Mus musculus Gal3st3, Galactose-3-O-sulfotransferase 3

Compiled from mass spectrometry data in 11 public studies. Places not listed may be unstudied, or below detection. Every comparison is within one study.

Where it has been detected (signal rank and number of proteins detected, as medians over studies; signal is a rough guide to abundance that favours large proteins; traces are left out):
Purkinje cells — #850 of 2600 (1 study)
forebrain excitatory neurons — #1800 of 4700 (1 study)
primary neurons — #4200 of 9200 (1 study)
hippocampus — #3800 of 6200 (2 studies, 3300 to 4300)
cortical neurons — #4700 of 8600 (1 study)
hippocampal neurons — #4700 of 8000 (1 study)
cortex — #4400 of 6700 (1 study)
brain — #5300 of 8300 (1 study)
cerebral cortex — #5400 of 8600 (1 study)

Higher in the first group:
cerebrospinal fluid of 3-month-old C57BL/6J mice | pexidartinib (PLX3397) microglia depletion vs untreated control | 2.1-fold (n=9)

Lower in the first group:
YFP-high sorted Purkinje neurons of mice | Mfn2 knockout vs control, at 8 weeks | 3.3-fold (n=3)